== Proteins co-purifying with endogenous GFP-tagged NRBP1 from unstimulated human HEK293 cells ==

NRBP1 is a pseudokinase related to the WNK kinases, which sense osmotic stress and activate the SPAK and OXSR1 kinases to control ion transport. Here NRBP1 was tagged with GFP at its own gene locus in HEK293 cells and pulled down with a GFP nanobody. Pull-downs from parental HEK293 cells without the tag serve as the background control, so proteins higher in the tagged cells are candidate NRBP1 partners.

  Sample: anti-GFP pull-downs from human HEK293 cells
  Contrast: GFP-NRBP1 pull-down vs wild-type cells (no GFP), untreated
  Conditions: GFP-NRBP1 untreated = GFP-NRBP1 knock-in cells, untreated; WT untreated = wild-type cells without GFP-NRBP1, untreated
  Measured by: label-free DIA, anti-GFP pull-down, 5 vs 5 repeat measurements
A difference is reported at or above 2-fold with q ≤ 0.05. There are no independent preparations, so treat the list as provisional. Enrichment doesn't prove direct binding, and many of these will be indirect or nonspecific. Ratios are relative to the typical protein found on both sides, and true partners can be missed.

Of 4304 proteins tested, 213 were enriched.

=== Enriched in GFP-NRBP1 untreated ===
  ELOB, Elongin-B [Q15370]	510-fold
  ELOC, Elongin-C [Q15369]	420-fold
  NRBP1, Nuclear receptor-binding protein [Q9UHY1]	130-fold
  TSC22D1, TSC22 domain family protein 1 [Q15714]	100-fold
  IRS4, Insulin receptor substrate 4 [O14654]	78-fold
  TSC22D2, TSC22 domain family protein 2 [O75157]	50-fold
  TFAP2A, Transcription factor AP-2-alpha [P05549]	11-fold
  KEAP1, Kelch-like ECH-associated protein 1 [Q14145]	11-fold
  MAP7D2, MAP7 domain-containing protein 2 [Q96T17]	9.2-fold
  NME3, Nucleoside diphosphate kinase 3 [Q13232]	7.5-fold
  PIK3R2, Phosphatidylinositol 3-kinase regulatory subunit beta [O00459]	6.6-fold
  APOBEC3B, DNA dC->dU-editing enzyme APOBEC-3B [Q9UH17]	6.1-fold
  PSME3, Proteasome activator complex subunit 3 [P61289]	6-fold
  NAXE, NAD(P)H-hydrate epimerase [Q8NCW5]	5.5-fold
  HSPA1A/HSPA1B, Heat shock 70 kDa protein 1A [P0DMV8]	5.4-fold
  FAM117B, Protein FAM117B [Q6P1L5]	5.3-fold
  CPVL, Probable serine carboxypeptidase CPVL [Q9H3G5]	4.9-fold
  TUBB4A, Tubulin beta-4A chain [P04350]	4.8-fold
  SHKBP1, SH3KBP1-binding protein 1 [Q8TBC3]	4.4-fold
  ARPIN, Arpin [Q7Z6K5]	3.9-fold
  RASSF7, Ras association domain-containing protein 7 [Q02833]	3.9-fold
  GPRASP2, G-protein coupled receptor-associated sorting protein 2 [Q96D09]	3.8-fold
  KHDRBS3, KH domain-containing, RNA-binding, signal transduction-associated protein 3 [O75525]	3.7-fold
  HSPA5, Endoplasmic reticulum chaperone BiP [P11021]	3.7-fold
  KCTD3, BTB/POZ domain-containing protein KCTD3 [Q9Y597]	3.5-fold
  STK39, STE20/SPS1-related proline-alanine-rich protein kinase [Q9UEW8]	3.5-fold
  FOXC1, Forkhead box protein C1 [Q12948]	3.5-fold
  RCOR3, REST corepressor 3 [Q9P2K3]	3.4-fold
  HOXB8, Homeobox protein Hox-B8 [P17481]	3.4-fold
  HSPA9, Stress-70 protein, mitochondrial [P38646]	3.4-fold
  CBS, Cystathionine beta-synthase [P35520]	3.3-fold
  MAGED1, Melanoma-associated antigen D1 [Q9Y5V3]	3.3-fold
  CLIC4, Chloride intracellular channel protein 4 [Q9Y696]	3.2-fold
  KLHL26, Kelch-like protein 26 [Q53HC5]	3.2-fold
  CYBA, Cytochrome b-245 light chain [P13498]	3.2-fold
  FKBP8, Peptidyl-prolyl cis-trans isomerase FKBP8 [Q14318]	3.2-fold
  TARBP1, tRNA (guanosine(18)-2'-O)-methyltransferase TARBP1 [Q13395]	3.2-fold
  SERPINH1, Serpin H1 [P50454]	3.2-fold
  FHL1, Four and a half LIM domains protein 1 [Q13642]	3.2-fold
  GLI3, Transcriptional activator GLI3 [P10071]	3.2-fold
  SIAH1, E3 ubiquitin-protein ligase SIAH1 [Q8IUQ4]	3.1-fold
  PGRMC1, Membrane-associated progesterone receptor component 1 [O00264]	3.1-fold
  MEIOC, Meiosis-specific coiled-coil domain-containing protein MEIOC [A2RUB1]	3.1-fold
  DECR1, 2,4-dienoyl-CoA reductase [(3E)-enoyl-CoA-producing], mitochondrial [Q16698]	3.1-fold
  SCD5, Stearoyl-CoA desaturase 5 [Q86SK9]	3.1-fold
  PLEKHA7, Pleckstrin homology domain-containing family A member 7 [Q6IQ23]	3-fold
  TCF25, Ribosome quality control complex subunit TCF25 [Q9BQ70]	3-fold
  HSPH1, Heat shock protein 105 kDa [Q92598]	3-fold
  NSF, Vesicle-fusing ATPase [P46459]	2.9-fold
  SKI, Ski oncogene [P12755]	2.9-fold
  PCMTD2, Protein-L-isoaspartate O-methyltransferase domain-containing protein 2 [Q9NV79]	2.9-fold
  CUL4B, Cullin-4B [Q13620]	2.9-fold
  KRT8, Keratin, type II cytoskeletal 8 [P05787]	2.9-fold
  CORO1B, Coronin-1B [Q9BR76]	2.8-fold
  MORC4, MORC family CW-type zinc finger protein 4 [Q8TE76]	2.8-fold
  TIPRL, TIP41-like protein [O75663]	2.8-fold
  TBCD, Tubulin-specific chaperone D [Q9BTW9]	2.7-fold
  IRF2BPL, Probable E3 ubiquitin-protein ligase IRF2BPL [Q9H1B7]	2.7-fold
  KRT18, Keratin, type I cytoskeletal 18 [P05783]	2.7-fold
  HAX1, HCLS1-associated protein X-1 [O00165]	2.7-fold
  PEX3, Peroxisomal biogenesis factor 3 [P56589]	2.7-fold
  TRIM32, E3 ubiquitin-protein ligase TRIM32 [Q13049]	2.7-fold
  LRCH2, Leucine-rich repeat and calponin homology domain-containing protein 2 [Q5VUJ6]	2.7-fold
  EEF1A2, Elongation factor 1-alpha 2 [Q05639]	2.7-fold
  GPD2, Glycerol-3-phosphate dehydrogenase, mitochondrial [P43304]	2.7-fold
  PNPLA6, Patatin-like phospholipase domain-containing protein 6 [Q8IY17]	2.6-fold
  GATA6, Transcription factor GATA-6 [Q92908]	2.6-fold
  MLLT11, Protein AF1q [Q13015]	2.6-fold
  WNK1, Serine/threonine-protein kinase WNK1 [Q9H4A3]	2.6-fold
  AIFM1, Apoptosis-inducing factor 1, mitochondrial [O95831]	2.6-fold
  TP53BP2, Apoptosis-stimulating of p53 protein 2 [Q13625]	2.6-fold
  KLHL13, Kelch-like protein 13 [Q9P2N7]	2.6-fold
  HSPBP1, Hsp70-binding protein 1 [Q9NZL4]	2.6-fold
  PSMA7, Proteasome subunit alpha type-7 [O14818]	2.5-fold
  PJA1, E3 ubiquitin-protein ligase Praja-1 [Q8NG27]	2.5-fold
  RTKN, Rhotekin [Q9BST9]	2.5-fold
  VAC14, Protein VAC14 homolog [Q08AM6]	2.5-fold
  PTPN9, Tyrosine-protein phosphatase non-receptor type 9 [P43378]	2.5-fold
  IRF2BP2, Interferon regulatory factor 2-binding protein 2 [Q7Z5L9]	2.5-fold
  HSDL1, Inactive hydroxysteroid dehydrogenase-like protein 1 [Q3SXM5]	2.5-fold
  HSPA8, Heat shock cognate 71 kDa protein [P11142]	2.5-fold
  SLFN11, Schlafen family member 11 [Q7Z7L1]	2.5-fold
  MBOAT7, Membrane-bound acylglycerophosphatidylinositol O-acyltransferase MBOAT7 [Q96N66]	2.5-fold
  APOBEC3F, DNA dC->dU-editing enzyme APOBEC-3F [Q8IUX4]	2.5-fold
  SNCA, Alpha-synuclein [P37840]	2.5-fold
  IGBP1, Immunoglobulin-binding protein 1 [P78318]	2.5-fold
  CNN3, Calponin-3 [Q15417]	2.5-fold
  NKTR, NK-tumor recognition protein [P30414]	2.5-fold
  PHGDH, D-3-phosphoglycerate dehydrogenase [O43175]	2.5-fold
  APIP, Methylthioribulose-1-phosphate dehydratase [Q96GX9]	2.5-fold
  SMAD4, Mothers against decapentaplegic homolog 4 [Q13485]	2.5-fold
  REEP2, Receptor expression-enhancing protein 2 [Q9BRK0]	2.5-fold
  RCN2, Reticulocalbin-2 [Q14257]	2.4-fold
  FKBP10, Peptidyl-prolyl cis-trans isomerase FKBP10 [Q96AY3]	2.4-fold
  PML, Protein PML [P29590]	2.4-fold
  ADRM1, Proteasomal ubiquitin receptor ADRM1 [Q16186]	2.4-fold
  CYB5B, Cytochrome b5 type B [O43169]	2.4-fold
  KCTD15, BTB/POZ domain-containing protein KCTD15 [Q96SI1]	2.4-fold
  MPDU1, Mannose-P-dolichol utilization defect 1 protein [O75352]	2.4-fold
  AMER1, APC membrane recruitment protein 1 [Q5JTC6]	2.4-fold
  MOB1B/MOB1A, MOB kinase activator 1B [Q7L9L4]	2.4-fold
  COPA, Coatomer subunit alpha [P53621]	2.4-fold
  DCAKD, Dephospho-CoA kinase domain-containing protein [Q8WVC6]	2.4-fold
  RDH11, Retinol dehydrogenase 11 [Q8TC12]	2.4-fold
  DPYSL3, Dihydropyrimidinase-related protein 3 [Q14195]	2.4-fold
  GIT1, ARF GTPase-activating protein GIT1 [Q9Y2X7]	2.4-fold
  MTMR2, Phosphatidylinositol-3,5-bisphosphate 3-phosphatase MTMR2 [Q13614]	2.4-fold
  HLA-C, HLA class I histocompatibility antigen, C alpha chain [P10321]	2.4-fold
  HSPA4, Heat shock 70 kDa protein 4 [P34932]	2.4-fold
  SGTA, Small glutamine-rich tetratricopeptide repeat-containing protein alpha [O43765]	2.4-fold
  HOXC9, Homeobox protein Hox-C9 [P31274]	2.4-fold
  PPM1G, Protein phosphatase 1G [O15355]	2.3-fold
  FBXO22, F-box only protein 22 [Q8NEZ5]	2.3-fold
  PJA2, E3 ubiquitin-protein ligase Praja-2 [O43164]	2.3-fold
  RASSF8, Ras association domain-containing protein 8 [Q8NHQ8]	2.3-fold
  MCCC2, Methylcrotonoyl-CoA carboxylase beta chain, mitochondrial [Q9HCC0]	2.3-fold
  PRPS1, Ribose-phosphate pyrophosphokinase 1 [P60891]	2.3-fold
  ENDOD1, Endonuclease domain-containing 1 protein [O94919]	2.3-fold
  COPE, Coatomer subunit epsilon [O14579]	2.3-fold
  TES, Testin [Q9UGI8]	2.3-fold
  TJP1, Tight junction protein 1 [Q07157]	2.3-fold
  ZMPSTE24, CAAX prenyl protease 1 homolog [O75844]	2.3-fold
  NME1, Nucleoside diphosphate kinase A [P15531]	2.3-fold
  CC2D2B, Protein CC2D2B [Q6DHV5]	2.3-fold
  AARS1, Alanine--tRNA ligase, cytoplasmic [P49588]	2.3-fold
  CACYBP, Calcyclin-binding protein [Q9HB71]	2.3-fold
  FLAD1, FAD synthase [Q8NFF5]	2.3-fold
  SIPA1L2, Signal-induced proliferation-associated 1-like protein 2 [Q9P2F8]	2.3-fold
  CLK3, Dual specificity protein kinase CLK3 [P49761]	2.3-fold
  HLA-A, HLA class I histocompatibility antigen, A alpha chain [P04439]	2.3-fold
  NME2, Nucleoside diphosphate kinase B [P22392]	2.3-fold
  NDRG1, Protein NDRG1 [Q92597]	2.3-fold
  KLHL9, Kelch-like protein 9 [Q9P2J3]	2.3-fold
  UBXN4, UBX domain-containing protein 4 [Q92575]	2.3-fold
  CISD1, CDGSH iron-sulfur domain-containing protein 1 [Q9NZ45]	2.3-fold
  SRM, Spermidine synthase [P19623]	2.2-fold
  SLC37A4, Glucose-6-phosphate exchanger SLC37A4 [O43826]	2.2-fold
  AHR, Aryl hydrocarbon receptor [P35869]	2.2-fold
  APC, Adenomatous polyposis coli protein [P25054]	2.2-fold
  RNH1, Ribonuclease inhibitor [P13489]	2.2-fold
  HOXA10, Homeobox protein Hox-A10 [P31260]	2.2-fold
  ALG13, UDP-N-acetylglucosamine transferase subunit ALG13 [Q9NP73]	2.2-fold
  MAT2B, Methionine adenosyltransferase 2 subunit beta [Q9NZL9]	2.2-fold
  OBSL1, Obscurin-like protein 1 [O75147]	2.2-fold
  NDUFA5, NADH dehydrogenase [ubiquinone] 1 alpha subcomplex subunit 5 [Q16718]	2.2-fold
  ZNF608, Zinc finger protein 608 [Q9ULD9]	2.2-fold
  GBF1, Golgi-specific brefeldin A-resistance guanine nucleotide exchange factor 1 [Q92538]	2.2-fold
  ARMCX3, Armadillo repeat-containing X-linked protein 3 [Q9UH62]	2.2-fold
  ZW10, Centromere/kinetochore protein zw10 homolog [O43264]	2.2-fold
  SCAMP3, Secretory carrier-associated membrane protein 3 [O14828]	2.1-fold
  PYGL, Glycogen phosphorylase, liver form [P06737]	2.1-fold
  HSPA6, Heat shock 70 kDa protein 6 [P17066]	2.1-fold
  TRIM4, E3 ubiquitin-protein ligase TRIM4 [Q9C037]	2.1-fold
  ACSL3, Fatty acid CoA ligase Acsl3 [O95573]	2.1-fold
  ZNF589, Zinc finger protein 589 [Q86UQ0]	2.1-fold
  CSRP2, Cysteine and glycine-rich protein 2 [Q16527]	2.1-fold
  HSP90AA1, Heat shock protein HSP 90-alpha [P07900]	2.1-fold
  SAAL1, Protein SAAL1 [Q96ER3]	2.1-fold
  GFPT1, Glutamine--fructose-6-phosphate aminotransferase [isomerizing] 1 [Q06210]	2.1-fold
  BAG5, BAG family molecular chaperone regulator 5 [Q9UL15]	2.1-fold
  PNMA2, Paraneoplastic antigen Ma2 [Q9UL42]	2.1-fold
  HMGB3, High mobility group protein B3 [O15347]	2.1-fold
  ARHGEF1, Rho guanine nucleotide exchange factor 1 [Q92888]	2.1-fold
  SSX2IP, Afadin- and alpha-actinin-binding protein [Q9Y2D8]	2.1-fold
  BCL6, B-cell lymphoma 6 protein [P41182]	2.1-fold
  DPM1, Dolichol-phosphate mannosyltransferase subunit 1 [O60762]	2.1-fold
  LGALS3BP, Galectin-3-binding protein [Q08380]	2.1-fold
  PSMC5, 26S proteasome regulatory subunit 8 [P62195]	2.1-fold
  TOR1AIP2, Torsin-1A-interacting protein 2 [Q8NFQ8]	2.1-fold
  HOXA5, Homeobox protein Hox-A5 [P20719]	2.1-fold
  LIMS1, LIM and senescent cell antigen-like-containing domain protein 1 [P48059]	2.1-fold
  SNX18, Sorting nexin-18 [Q96RF0]	2.1-fold
  GLRX3, Glutaredoxin-3 [O76003]	2.1-fold
  CKB, Creatine kinase B-type [P12277]	2.1-fold
  TBC1D5, TBC1 domain family member 5 [Q92609]	2.1-fold
  DOCK7, Dedicator of cytokinesis protein 7 [Q96N67]	2.1-fold
  ETFB, Electron transfer flavoprotein subunit beta [P38117]	2.1-fold
  DCAF8, DDB1- and CUL4-associated factor 8 [Q5TAQ9]	2.1-fold
  NUDT19, Acyl-coenzyme A diphosphatase NUDT19 [A8MXV4]	2.1-fold
  PRKD3, Serine/threonine-protein kinase D3 [O94806]	2-fold
  ACTR10, Actin-related protein 10 [Q9NZ32]	2-fold
  C2CD5, C2 domain-containing protein 5 [Q86YS7]	2-fold
  LZTS2, Leucine zipper putative tumor suppressor 2 [Q9BRK4]	2-fold
  WDCP, WD repeat and coiled-coil-containing protein [Q9H6R7]	2-fold
  VAMP7, Vesicle-associated membrane protein 7 [P51809]	2-fold
  TRAPPC3, Trafficking protein particle complex subunit 3 [O43617]	2-fold
  KHSRP, Far upstream element-binding protein 2 [Q92945]	2-fold
  EPB41L5, Band 4.1-like protein 5 [Q9HCM4]	2-fold
  SDF4, 45 kDa calcium-binding protein [Q9BRK5]	2-fold
  MACROH2A2, Core histone macro-H2A.2 [Q9P0M6]	2-fold
  TLCD3A, TLC domain-containing protein 3A [Q8TBR7]	2-fold
  RRM1, Ribonucleoside-diphosphate reductase large subunit [P23921]	2-fold
  SNX2, Sorting nexin-2 [O60749]	2-fold
  RRAGC/RRAGD, Ras-related GTP-binding protein C [Q9HB90]	2-fold

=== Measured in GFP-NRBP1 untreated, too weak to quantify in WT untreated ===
  TSC22D3, TSC22 domain family protein 3 [Q99576]	5/5 replicates
  HSPA1L, Heat shock 70 kDa protein 1-like [P34931]	4/5 replicates
  HOXC8, Homeobox protein Hox-C8 [P31273]	5/5 replicates
  WNK3, Serine/threonine-protein kinase WNK3 [Q9BYP7]	5/5 replicates
  PSME3IP1, PSME3-interacting protein [Q9GZU8]	5/5 replicates
  HOXC11, Homeobox protein Hox-C11 [O43248]	5/5 replicates
  HOXB9, Homeobox protein Hox-B9 [P17482]	4/5 replicates
  FAM111B, Serine protease FAM111B [Q6SJ93]	5/5 replicates
  LOXL1, Lysyl oxidase homolog 1 [Q08397]	5/5 replicates
  LZTS1, Leucine zipper putative tumor suppressor 1 [Q9Y250]	4/5 replicates
  TNK1, Non-receptor tyrosine-protein kinase TNK1 [Q13470]	5/5 replicates
  ZBTB33, Transcriptional regulator Kaiso [Q86T24]	5/5 replicates
  MSX2, Homeobox protein MSX-2 [P35548]	5/5 replicates
  PIK3R3, Phosphatidylinositol 3-kinase regulatory subunit gamma [Q92569]	5/5 replicates
  MLH1, DNA mismatch repair protein Mlh1 [P40692]	4/5 replicates
  FADS2, Acyl-CoA 6-desaturase [O95864]	5/5 replicates
  NUDCD2, NudC domain-containing protein 2 [Q8WVJ2]	4/5 replicates
  SARM1, NAD(+) hydrolase SARM1 [Q6SZW1]	5/5 replicates
  CIAPIN1, Anamorsin [Q6FI81]	5/5 replicates

Elongin B and Elongin C are the most enriched proteins, in line with the Elongin BC-binding BC box in NRBP1. Next come the bait itself and the TSC22 domain adaptor TSC22D1, and IRS4 and TSC22D2 are also strongly enriched. The WNK-pathway kinase SPAK (STK39) is also enriched, and WNK3 was detected only in the tagged pull-downs. The tagged line is a single-cell-derived knock-in clone, so a few differences may reflect the clone and not binding to NRBP1. The five replicates per group are technical repeats of pull-downs from one cell line each, not independent biological samples.